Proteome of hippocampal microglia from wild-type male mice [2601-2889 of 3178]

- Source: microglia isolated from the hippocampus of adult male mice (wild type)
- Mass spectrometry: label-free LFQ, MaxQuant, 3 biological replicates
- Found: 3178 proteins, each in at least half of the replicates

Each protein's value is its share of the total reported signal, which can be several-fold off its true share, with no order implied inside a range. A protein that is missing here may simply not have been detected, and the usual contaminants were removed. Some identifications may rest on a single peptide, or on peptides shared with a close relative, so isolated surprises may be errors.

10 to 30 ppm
- Aagab
- Abraxas2
- Acsl4
- Actr10
- Adnp
- Adss2
- Afdn
- Alox5ap
- Anapc1
- Ankrd13a
- Ano6
- Ap3s1
- Appl2
- Aqr
- Arhgap22
- Arl2
- Armh3
- Asap1
- Ate1
- Atg5
- Atp2b4
- Atp2c1
- Atp6ap1
- Aup1
- Babam1
- Bag6
- Baiap2l1
- Bclaf1
- Bcs1l
- Bola1
- Bola3
- Bpnt2
- Brd3
- Calml4
- Carm1
- Cav1
- Cbfb
- Ccdc12
- Ccdc25
- Ccdc6
- Ccdc88b
- Ccny
- Ccs
- Cdc23
- Cep170
- Cfh
- Cgn
- Chp1
- Cisd2
- Clpb
- Clptm1
- Cog2
- Col1a2
- Colgalt1
- Coq9
- Cstf1
- Ctps2
- Cttn
- Cul4a
- Cwf19l1
- Cxadr
- Cyb5r1
- Daglb
- Dbn1
- Ddah2
- Ddx18
- Dennd10
- Dglucy
- Dhx29
- Dhx8
- Diablo
- Dis3l2
- Dnajb4
- Dnajc2
- Dnajc5
- Dock11
- Dok1
- Drg2
- Dsp
- Eif2s2
- Eml3
- Enpp5
- Entpd5
- Eogt
- Epb41
- Epb41l3
- Erbin
- Eri3
- Erlec1
- Esam
- Exoc7
- Faf1
- Fam98a
- Fcsk
- Fhl1
- Fhl3
- Fli1
- Flot2
- Frmd4a
- Fsd1l
- Galnt2
- Gamt
- Gapvd1
- Gcat
- Ggact
- Git1
- Gmppa
- Gnpnat1
- Golm1
- Gsk3a
- Gtf2b
- H2-Aa
- H2-Ab1
- H2ac20/Hist2h2aa1
- H6pd
- Hfe
- Hip1r
- Homer1
- Hspa12a
- Ifi211/Ifi205a
- Ilkap
- Ints3
- Ints9
- Irgm1
- Iscu
- Itch
- Itpr3
- Iws1
- Kcnab2
- Kif2a
- Larp1
- Lcmt1
- Ldah
- Lgalsl
- Macroh2a2
- Map2k2
- Mapre3
- Mbd2
- Mef2c/Mef2a
- Mertk
- Mlycd
- Mon2
- Mpp2
- Mrpl1
- Mrpl41
- Mrps23
- Mrps27
- Mvb12b
- Myo1b
- Naa25
- Nasp
- Ndrg1
- Nebl
- Nelfb
- Nfatc2
- Nfia
- Nop10
- Nop2
- Nr3c1
- Nt5dc2
- Nudcd1
- Nudt5
- Ociad2
- Odf2
- Osbpl2
- Osbpl8
- Oxsm
- Pacs1
- Pacsin3
- Paip1
- Palld
- Pde6d
- Pes1
- Pid1
- Pik3ap1
- Plgrkt
- Pls1
- Pofut1
- Polr2j
- Ppat
- Ppfia1
- Ppm1b
- Ppme1
- Ppp1r12c
- Ppp1r1b
- Ppp4r3a/Ppp4r3b
- Ppp6r1
- Ppt2
- Prkacb
- Prkra
- Prpf3
- Psme3
- Ptms
- Pus7
- Rabgef1
- Rabggta
- Rabl6
- Rai14
- Ranbp9
- Rasal3
- Rcor1
- Rdh14
- Reep5
- Reps1
- Rnf214
- Rnf7
- Rpia
- Rpl13
- Rpl28
- Rpl32
- RtcA
- Rtf1
- Rwdd1
- S100a6
- Saal1
- Sdcbp
- Sdr39u1
- Sec61a1
- Serpine2
- Sfr1
- Sil1
- Slc23a2
- Slc4a7
- Slco1c1
- Smad2
- Smarcd1
- Spin1
- Src
- St3gal6
- Stag1
- Stard3
- Stom
- Stx4
- Stx8
- Sult1c2
- Sun1
- Surf4
- Tbc1d13
- Tbcc
- Tcof1
- Tdrd7
- Terf2
- Thoc6
- Thumpd3
- Thy1
- Timm10b
- Tmem72
- Tmx2
- Tomm40
- Tor1b
- Tprg1l
- Trappc2l
- Trmt2a
- Tsr1
- Tubb3
- Tubgcp2
- Tut1
- Txnl4a
- Ubash3b
- Ube2g1
- Ube2h
- Ube2j1
- Ubxn1
- Uck1
- Uckl1
- Unc45a
- Uprt
- Uqcc2
- Usp4
- Usp8
- Vma22
- Vps13a
- Vps4a
- Vps53
- Vsnl1
- Wbp11
- Wdr48
- Wdr7
- Wdr81
- Wtap
- Xpot
- Xrcc5
- Xrcc6
- Yes1
- Zc3h15
- Zeb2
- Zmynd8
- Znf22
- Znf326